# NAT5 – N-alpha-acetyltransferase NAT5, Saccharomyces cerevisiae [Q08689]

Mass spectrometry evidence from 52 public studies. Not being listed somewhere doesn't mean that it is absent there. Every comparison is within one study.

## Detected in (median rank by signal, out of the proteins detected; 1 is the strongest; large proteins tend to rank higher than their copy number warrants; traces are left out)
- cultured cells [#1500 of 3500 (49 studies, middle half 1200 to 1900)]

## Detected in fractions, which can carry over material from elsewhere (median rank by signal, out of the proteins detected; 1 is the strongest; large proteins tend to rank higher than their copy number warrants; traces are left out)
- cultured cells, 78,000 g pellet [#570 of 2800 (1 study)]

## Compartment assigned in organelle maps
- cytosol [yeast cells]

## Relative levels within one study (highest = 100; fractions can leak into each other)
- fractions of cultured cells: 78,000 g pellet 100, 24,000 g pellet 49, cytosol 43, 12,000 g pellet 29, down to 6,000 g pellet 15

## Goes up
- sucrose gradient fractions of formaldehyde-crosslinked cytoplasmic extracts from Saccharomyces cerevisiae BY4741 cells; 0.45 mM H2O2 (15 min) vs untreated, monosome fraction: 4x (n=4)
- sucrose gradient fractions of formaldehyde-crosslinked cytoplasmic extracts from Saccharomyces cerevisiae BY4741 cells; 10 mM 3-AT (15 min) vs untreated, monosome fraction: 4.1x (n=4)

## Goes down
- wild-type Saccharomyces cerevisiae cells grown in SCD medium; tunicamycin (4 h) vs untreated: 2.3x (n=4)
- soluble fraction of Saccharomyces cerevisiae cultures; 42 °C for 30 min then recovery at 25 °C vs 25 °C: 2.2x (n=3)
- BY4741 yeast cells; NatB catalytic subunit (naa20) knockout vs wild type, both in synthetic complete medium at 30 °C: 2.1x (n=4)
- whole cells of Saccharomyces cerevisiae strain BY4741; oleate vs glucose as carbon source: 1.9x (n=4)

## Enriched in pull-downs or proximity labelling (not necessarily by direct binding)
- cobalt-affinity pull-downs from UV-irradiated Saccharomyces cerevisiae W303 cells; His-Hsc82 pull-down vs untagged strain pull-down: quantified only in His-Hsc82 WT (n=3)